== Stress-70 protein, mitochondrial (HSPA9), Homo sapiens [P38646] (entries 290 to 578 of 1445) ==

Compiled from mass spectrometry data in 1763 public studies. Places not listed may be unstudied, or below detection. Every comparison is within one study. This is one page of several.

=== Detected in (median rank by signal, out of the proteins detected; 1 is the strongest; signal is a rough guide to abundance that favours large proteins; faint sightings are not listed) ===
PEO1 cells: rank 75 of 6300 (1 study)
T cells: rank 58 of 3700 (7 studies, 16 to 230)
BxPC-3 cells: rank 55 of 3300 (3 studies, 55 to 76)
iPSC-derived astrocytes: rank 78 of 6800 (4 studies, 46 to 190)
H4 neuroglioma cells: rank 56 of 3500 (1 study)
cerebral organoids: rank 70 of 5400 (9 studies, middle half 61 to 160)
HLE-B3 cells: rank 65 of 4600 (1 study)
MCF-7 cells: rank 61 of 4000 (37 studies, middle half 45 to 87)
PEER cells: rank 56 of 3400 (1 study)
H1944 cells: rank 50 of 2700 (1 study)
RD cells: rank 86 of 7700 (2 studies, 22 to 150)
right atrium: rank 70 of 5200 (2 studies, 60 to 81)
A431/CCKBR cells: rank 58 of 3500 (1 study)
liver sinusoidal endothelial cells: rank 81 of 6800 (1 study)
iPS cells: rank 57 of 3400 (5 studies, 29 to 84)
KCNR cells: rank 92 of 8700 (1 study)
EA.hy926 cells: rank 88 of 7900 (2 studies, 31 to 140)
HFFF-TERT fibroblasts: rank 82 of 6900 (2 studies, 81 to 83)
HEK293 cells: rank 72 of 5300 (54 studies, middle half 43 to 130)
SK-N-SH cells (Homo sapiens with Japanese encephalitis virus): rank 56 of 3200 (1 study)
MKL-1 cells (Homo sapiens with Merkel cell polyomavirus): rank 63 of 3900 (1 study)
SK-N-SH cells (Homo sapiens with West Nile virus): rank 57 of 3200 (1 study)
prostate tumor xenograft: rank 39 of 1500 (1 study)
NUGC cells: rank 48 of 2200 (1 study)
NCI-H838 cells: rank 57 of 3100 (1 study)
U251 cells: rank 75 of 5400 (3 studies, 67 to 110)
pancreatic duct-like organoids: rank 74 of 5200 (2 studies, 37 to 110)
ABC-1 cells: rank 59 of 3300 (1 study)
SW480 cells: rank 83 of 6500 (9 studies, middle half 53 to 140)
Huh1 cells: rank 79 of 5900 (2 studies, 47 to 110)
monocyte-derived macrophages: rank 61 of 3400 (11 studies, middle half 49 to 160)
bone marrow mesenchymal stromal cells: rank 72 of 4800 (2 studies, 61 to 84)
BT40 cells: rank 71 of 4600 (1 study)
HEK293 Flp-In cells: rank 96 of 8400 (1 study)
HCC1937 cells: rank 67 of 4100 (1 study)
HBEC3-KT cells: rank 72 of 4600 (1 study)
MNT-1 cells: rank 80 of 5800 (2 studies, 37 to 120)
MDA-MB-231 cells: rank 68 of 4100 (40 studies, middle half 43 to 150)
blastocyst: rank 81 of 5800 (1 study)
iPSC-derived neurons: rank 88 of 6800 (6 studies, 60 to 210)
MKN45 cells: rank 53 of 2400 (1 study)
C1R cells: rank 51 of 2200 (1 study)
skin-derived mast cells: rank 69 of 4100 (1 study)
THP-1 cells (Homo sapiens with Mycobacterium marinum): rank 60 of 3100 (1 study)
KG-1a cells: rank 84 of 6000 (1 study)
cholangiocytes: rank 94 of 7500 (1 study)
A-498 cells: rank 80 of 5300 (2 studies, 74 to 85)
2-cell embryo: rank 85 of 6100 (1 study)
metastatic pancreatic ductal adenocarcinoma tumor: rank 91 of 7000 (1 study)
HEL cells: rank 81 of 5500 (1 study)
NCI-H1568 cells: rank 93 of 7200 (1 study)
neural stem cells: rank 100 of 8400 (2 studies, 97 to 100)
BE(2)-C cells: rank 82 of 5400 (2 studies, 19 to 140)
luminal progenitor cells: rank 85 of 5800 (1 study)
diffuse intrinsic pontine glioma cells: rank 57 of 2600 (1 study)
MDA-MB-415 cells: rank 71 of 4000 (1 study)
SK-OV-3 cells: rank 66 of 3400 (6 studies, 14 to 80)
RERF-LC-KJ cells: rank 64 of 3300 (1 study)
HT-29 cells: rank 95 of 7100 (6 studies, 68 to 230)
ACHN cells: rank 66 of 3400 (1 study)
tumor-associated macrophages: rank 77 of 4700 (2 studies, 30 to 120)
U2OS cells: rank 78 of 4800 (20 studies, middle half 51 to 150)
pancreatic ductal adenocarcinoma cells: rank 43 of 1400 (1 study)
A549 cells (Homo sapiens with Influenza A virus): rank 96 of 7100 (4 studies, 17 to 150)
CD4+ T cells: rank 59 of 2700 (5 studies, 38 to 200)
SK-BR-3 cells: rank 85 of 5600 (3 studies, 74 to 130)
Capan-2 cells: rank 56 of 2400 (3 studies, 54 to 56)
HUVEC-CS cells: rank 88 of 5900 (1 study)
RCC4 cells: rank 91 of 6300 (1 study)
pheochromocytoma cells: rank 69 of 3600 (1 study)
HEK293T cells (Homo sapiens with Human immunodeficiency virus 2): rank 33 of 820 (1 study)
DAOY cells: rank 89 of 5900 (2 studies, 57 to 120)
patient-derived glioblastoma cells: rank 74 of 4100 (1 study)
intrahepatic cholangiocarcinoma cell lines: rank 60 of 2700 (1 study)
LP-1 cells: rank 100 of 8100 (1 study)
OSU-CLL cells: rank 34 of 840 (1 study)
HCA2 fibroblasts: rank 52 of 2000 (1 study)
H292 cells: rank 48 of 1700 (1 study)
HPAF-II cells: rank 61 of 2700 (3 studies, 60 to 90)
occipital artery: rank 76 of 4200 (1 study)
medulloblastoma: rank 100 of 7700 (2 studies, 48 to 160)
iPSC-derived macrophages: rank 79 of 4500 (4 studies, 26 to 120)
MelJuSo cells: rank 85 of 5000 (2 studies, 70 to 100)
kidney cortex: rank 67 of 3100 (3 studies, 29 to 190)
dorsolateral prefrontal cortex: rank 64 of 2800 (1 study)
HPNE cells: rank 85 of 4900 (1 study)
WPMY-1 cells: rank 67 of 3100 (1 study)
OVCAR-3 cells: rank 100 of 7300 (3 studies, 93 to 110)
NCH82 cells: rank 62 of 2600 (1 study)
BLM cells: rank 110 of 7700 (1 study)
AML cells: rank 95 of 6000 (3 studies, 94 to 130)
K029A cells: rank 100 of 6600 (1 study)
MOLT-16 cells: rank 72 of 3400 (1 study)
QBI-293 cells: rank 100 of 7000 (1 study)
trophectoderm-like cells: rank 120 of 8600 (1 study)
NT2 cells: rank 98 of 6100 (2 studies, 76 to 120)
germinal vesicle oocytes: rank 97 of 6000 (1 study)
hepatocyte-like cells: rank 72 of 3300 (1 study)
Merkel cell carcinoma xenograft tumor (Homo sapiens with Mus musculus): rank 130 of 11000 (1 study)
hippocampal graft (Homo sapiens with Mus musculus): rank 110 of 7600 (1 study)
HL-60 cells: rank 86 of 4600 (6 studies, 30 to 140)
ERα-CALUX cells: rank 88 of 4700 (1 study)
MAST109 cells: rank 120 of 8700 (1 study)
neuroblastoma cells: rank 51 of 1600 (3 studies, 45 to 71)
pancreatic islets: rank 88 of 4700 (3 studies, 52 to 200)
hCMEC/D3 cells: rank 96 of 5500 (2 studies, 52 to 140)
BT-20 cells: rank 100 of 6000 (2 studies, 35 to 170)
dermal microvascular endothelial cells: rank 110 of 6700 (2 studies, 73 to 140)
NUGC-4 cells: rank 63 of 2300 (1 study)
NCI-H1975 cells: rank 97 of 5500 (2 studies, 58 to 140)
paraganglioma: rank 77 of 3500 (1 study)
HPDE cells: rank 66 of 2500 (1 study)
LPS141 cells: rank 110 of 6600 (1 study)
MKN cells: rank 62 of 2200 (1 study)
A375R cells: rank 99 of 5600 (1 study)
ECRF24 cells: rank 76 of 3300 (1 study)
mesenchymal stem cells: rank 92 of 4800 (4 studies, 26 to 140)
HPAC cells: rank 65 of 2400 (3 studies, 63 to 69)
SK-HEP-1 cells: rank 80 of 3600 (1 study)
iPSC-derived neuronal cells: rank 120 of 7600 (1 study)
SUM159PT cells: rank 99 of 5600 (6 studies, 17 to 190)
craniopharyngioma: rank 80 of 3600 (1 study)
SGBS preadipocytes: rank 68 of 2600 (1 study)
premotor cortex: rank 81 of 3700 (1 study)
iPSC-derived myoblasts: rank 100 of 5700 (1 study)
HEK293T cells (Homo sapiens with Human immunodeficiency virus 1): rank 38 of 800 (1 study)
NCI-H1650 cells: rank 78 of 3300 (1 study)
dermal lymphatic endothelial cells: rank 92 of 4600 (1 study)
HPB-ALL cells: rank 77 of 3200 (1 study)
breast tumor: rank 77 of 3200 (9 studies, middle half 72 to 130)
CCRF-CEM cells: rank 82 of 3600 (1 study)
CD8+ CAR-T cells: rank 110 of 6400 (1 study)
H1975 cells: rank 75 of 3000 (1 study)
iris: rank 72 of 2800 (1 study)
Mast97 cells: rank 130 of 8700 (1 study)
LGG275 astrocytoma cells: rank 100 of 5300 (1 study)
CD4+CCR6+ T cells: rank 97 of 5000 (1 study)
colon goblet cells: rank 110 of 6800 (1 study)
MUTZ-3 cells: rank 89 of 4200 (1 study)
LX-2 cells: rank 120 of 7300 (2 studies, 89 to 150)
Caki-1 cells: rank 65 of 2200 (3 studies, 60 to 100)
NCI-H2030 cells: rank 100 of 5600 (2 studies, 83 to 120)
NIH:OVCAR-3 cells: rank 98 of 4900 (1 study)
CA1 region of hippocampus: rank 100 of 5300 (1 study)
ovarian carcinoma: rank 93 of 4400 (1 study)
left atrium: rank 100 of 5300 (1 study)
amniotic fluid cells: rank 73 of 2700 (1 study)
P12-ICHIKAWA cells: rank 81 of 3300 (1 study)
colon organoids: rank 82 of 3300 (3 studies, 65 to 400)
brain microvascular endothelial cells: rank 99 of 4900 (5 studies, 96 to 160)
OVCAR-8 cells: rank 110 of 6000 (3 studies, 86 to 110)
N/TERT keratinocytes: rank 98 of 4700 (1 study)
exocrine pancreas parenchyma: rank 71 of 2500 (1 study)
HGEK-16 gingival keratinocytes (Homo sapiens with Aggregatibacter aphrophilus): rank 83 of 3300 (1 study)
cardiac microtissue: rank 83 of 3300 (1 study)
transplanted colon organoids: rank 99 of 4700 (1 study)
LN-229 cells: rank 64 of 2000 (2 studies, 64 to 65)
A375 cells: rank 110 of 5500 (15 studies, middle half 69 to 140)
KARPAS-45 cells: rank 85 of 3400 (1 study)
Jurkat cells: rank 100 of 5000 (20 studies, middle half 79 to 140)
MOLM-13 cells: rank 100 of 4800 (4 studies, 39 to 170)
BT-474 cells: rank 110 of 5800 (4 studies, 24 to 210)
CFPAC-1 cells: rank 70 of 2200 (2 studies, 62 to 77)
AGS cells: rank 110 of 5300 (3 studies, 96 to 160)
MFM223 and MDA-MB-231 cells: rank 120 of 6900 (1 study)
LOUCY cells: rank 90 of 3600 (1 study)
ChiPS4 cells: rank 93 of 3900 (1 study)
entorhinal cortex: rank 100 of 4800 (1 study)
hepatocytes: rank 90 of 3500 (7 studies, 38 to 290)
adipocytes: rank 92 of 3700 (2 studies, 50 to 140)
WaGa cells (Homo sapiens with Merkel cell polyomavirus): rank 98 of 4200 (1 study)
OE19 cells: rank 87 of 3200 (1 study)
T-ALL cells: rank 110 of 4800 (2 studies, 47 to 160)
OV81.2 cells: rank 130 of 7200 (1 study)
iPSC-derived astrocytes (Homo sapiens with JC polyomavirus): rank 130 of 7600 (1 study)
myotubes: rank 78 of 2500 (3 studies, 63 to 380)
THP-1 macrophages: rank 88 of 3200 (11 studies, middle half 66 to 130)
SH-SY5Y cells: rank 130 of 7100 (16 studies, middle half 110 to 220)
kidney: rank 82 of 2700 (10 studies, middle half 49 to 96)
HEK293T cells (Homo sapiens with Severe acute respiratory syndrome coronavirus 2): rank 110 of 5200 (1 study)
HSB-2 cells: rank 91 of 3300 (1 study)
bronchial epithelial cells: rank 96 of 3700 (3 studies, 83 to 300)
induced neurons: rank 120 of 5900 (5 studies, 42 to 310)
HUVEC: rank 120 of 6000 (7 studies, 42 to 290)
OE33 cells: rank 110 of 4600 (2 studies, 75 to 140)
aortic smooth muscle cells: rank 120 of 5300 (1 study)
colorectal adenoma: rank 110 of 5200 (2 studies, 80 to 150)
HFE cells: rank 65 of 1700 (1 study)
HMy2.C1R cells: rank 140 of 7700 (1 study)
H1792 cells: rank 86 of 2900 (1 study)
pancreatic stellate cells: rank 82 of 2600 (2 studies, 29 to 140)
SK-N-BE(2)-C cells: rank 110 of 4700 (1 study)
HEK293A cells: rank 110 of 4400 (1 study)
temporal artery: rank 100 of 4200 (1 study)
OECM-1 cells: rank 130 of 6700 (1 study)
intestinal epithelial cell monolayers: rank 120 of 5500 (1 study)
trophectoderm stem cells: rank 89 of 3000 (1 study)
cortical organoids: rank 110 of 4800 (5 studies, 72 to 220)
HCCLM3 cells: rank 120 of 5800 (1 study)
PANC-1 and stellate cell co-culture: rank 77 of 2200 (1 study)
foreskin fibroblasts: rank 90 of 3000 (3 studies, 74 to 330)
iPSC-derived cardiomyocytes: rank 110 of 4600 (8 studies, middle half 72 to 140)
H226 cells: rank 93 of 3100 (1 study)
AC16 cells: rank 130 of 6500 (2 studies, 96 to 170)
hTERT-BJ-5ta fibroblasts: rank 80 of 2300 (1 study)
endometrium: rank 100 of 4000 (1 study)
astrocytes: rank 110 of 4000 (3 studies, 72 to 110)
JSQ-3 cells: rank 96 of 3300 (1 study)
SW1990 cells: rank 140 of 7000 (1 study)
OPM-2 cells: rank 150 of 8100 (1 study)
endothelial colony forming cells: rank 160 of 8300 (1 study)
ovarian tumor: rank 150 of 7300 (3 studies, 86 to 150)
H9 embryonic stem cells: rank 120 of 4600 (1 study)
triple-negative breast cancer cells: rank 82 of 2300 (1 study)
peripheral blood mononuclear cells: rank 130 of 5900 (5 studies, 24 to 400)
left ventricle: rank 120 of 5000 (5 studies, 77 to 180)
activated CD4+ T cells: rank 100 of 3400 (1 study)
WI-38 cells: rank 88 of 2500 (1 study)
hippocampus: rank 110 of 4100 (4 studies, 70 to 200)
peripheral blood leukemia cells: rank 130 of 5600 (3 studies, 100 to 130)
osteoblasts: rank 150 of 7100 (1 study)
bone marrow mesenchymal stem cells: rank 110 of 4000 (3 studies, 71 to 160)
iPSC-derived cardiomyocyte differentiation culture: rank 120 of 4400 (1 study)
motor cortex: rank 98 of 3000 (1 study)
HaCaT cells: rank 86 of 2300 (10 studies, middle half 74 to 120)
bone marrow leukemic blasts: rank 83 of 2200 (1 study)
Flp-In 293 cells: rank 160 of 7700 (1 study)
perirhinal cortex: rank 120 of 4900 (1 study)
brainstem organoids: rank 98 of 3000 (1 study)
midbrain organoids: rank 120 of 4400 (2 studies, 80 to 160)
lung adenocarcinoma cells: rank 140 of 5600 (3 studies, 15 to 240)
glioma stem cells: rank 150 of 7000 (3 studies, 120 to 150)
HGEK-16 gingival keratinocytes (Homo sapiens with Aggregatibacter actinomycetemcomitans): rank 100 of 3300 (1 study)
ascending colon: rank 86 of 2300 (1 study)
pleura: rank 140 of 5500 (1 study)
medulloblastoma tumor: rank 170 of 8300 (1 study)
colorectal tumor: rank 120 of 4000 (5 studies, 70 to 240)
low-density neutrophils: rank 100 of 3200 (1 study)
143B cells: rank 120 of 4500 (1 study)
liver metastasis: rank 160 of 7000 (1 study)
HGEK-16 gingival keratinocytes: rank 100 of 3100 (1 study)
A549 cells (Homo sapiens with Influenza B virus): rank 140 of 5300 (1 study)
induced regulatory T cells: rank 110 of 3500 (1 study)
bone marrow stromal cells: rank 99 of 2800 (2 studies, 68 to 130)
HGEK-16 gingival keratinocytes (Homo sapiens with Aggregatibacter aphrophilus with Aggregatibacter actinomycetemcomitans): rank 110 of 3300 (1 study)
macrophages: rank 110 of 3600 (2 studies, 82 to 140)
Ishikawa cells: rank 140 of 5400 (2 studies, 57 to 220)
iPSC-derived podocytes: rank 110 of 3400 (1 study)
HFFF-TERT fibroblasts (Homo sapiens with human cytomegalovirus): rank 140 of 5800 (1 study)
HCC38 cells: rank 59 of 960 (1 study)
chorionic villi: rank 64 of 1100 (2 studies, 51 to 78)
Caki-2 cells: rank 88 of 2100 (2 studies, 76 to 99)
QH cells: rank 110 of 3500 (1 study)
BJ-5ta cells: rank 150 of 6400 (1 study)
peripheral blood AML blasts: rank 140 of 5500 (1 study)
meibomian gland carcinoma cells: rank 120 of 3800 (1 study)
coronary artery endothelial cells: rank 120 of 3900 (4 studies, 64 to 180)
EBC-1 cells: rank 140 of 5000 (2 studies, 31 to 240)
HCC827 cells: rank 130 of 4500 (2 studies, 82 to 180)
glioblastoma: rank 110 of 3400 (8 studies, middle half 88 to 120)
ReN-derived astrocytes: rank 94 of 2300 (1 study)
substantia nigra: rank 110 of 3200 (4 studies, 65 to 170)
T24 cells: rank 110 of 3000 (3 studies, 45 to 880)
iPSC-derived cardioids: rank 130 of 4600 (1 study)
honeycomb cyst airway: rank 120 of 3500 (1 study)
glioblastoma tumor: rank 110 of 3100 (1 study)
exocrine pancreas: rank 150 of 5800 (2 studies, 110 to 190)
786-O cells: rank 80 of 1600 (3 studies, 52 to 120)
left atrial appendage: rank 93 of 2200 (1 study)
podocytes: rank 100 of 2700 (2 studies, 78 to 130)
small intestine epithelium: rank 60 of 890 (1 study)
dentate gyrus: rank 140 of 4900 (1 study)
lung microvascular endothelial cells: rank 140 of 4600 (1 study)
SK-MEL-147 cells: rank 180 of 8000 (1 study)
A431 cells: rank 160 of 6200 (4 studies, 86 to 1200)
SiHa cells: rank 78 of 1400 (1 study)
Huh-7 Lunet cells: rank 110 of 2700 (1 study)
SCC61 cells: rank 120 of 3300 (1 study)
hESC-derived organoids: rank 180 of 7200 (1 study)
brain: rank 140 of 4300 (6 studies, 67 to 200)
PeTa cells: rank 130 of 3700 (1 study)
heart left ventricle: rank 120 of 3100 (5 studies, 61 to 170)
frontal cortex: rank 130 of 3700 (5 studies, 110 to 270)
IMR-32 cells: rank 120 of 3200 (1 study)
HFFF2 cells: rank 170 of 6700 (1 study)
SK-MEL-239 cells: rank 140 of 4700 (1 study)
AML blasts: rank 160 of 5800 (2 studies)
Tig120 fibroblasts: rank 120 of 3500 (1 study)
CHP-212 cells: rank 93 of 1900 (1 study)